**Bos taurus ABCB10 – ATP binding cassette subfamily B member 10**

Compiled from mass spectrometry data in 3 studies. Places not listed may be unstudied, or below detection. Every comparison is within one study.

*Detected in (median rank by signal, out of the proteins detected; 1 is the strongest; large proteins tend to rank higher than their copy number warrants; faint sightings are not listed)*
- granulosa cells  #2500 of 4100 (1 study)
- kidney  #3200 of 5200 (1 study)

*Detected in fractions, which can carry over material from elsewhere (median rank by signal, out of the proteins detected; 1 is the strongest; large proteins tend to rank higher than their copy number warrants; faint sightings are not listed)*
- heart, mitochondria  #940 of 3500 (1 study)